**delta-Valerolactone**

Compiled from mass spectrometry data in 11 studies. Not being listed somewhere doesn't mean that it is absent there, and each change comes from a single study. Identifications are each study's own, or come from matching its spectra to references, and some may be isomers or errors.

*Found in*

- blood serum (Homo sapiens): 2 studies
- feces (Homo sapiens): 2 studies
- eggs (Aedes albopictus): 1 study
- pancreatic cyst fluid (Homo sapiens): 1 study
- urine (Homo sapiens): 1 study
- kidney cortex (Mus musculus): 1 study
- liver (Mus musculus): 1 study
- amniotic fluid (Rattus norvegicus): 1 study
- blood plasma (Tamiasciurus hudsonicus): 1 study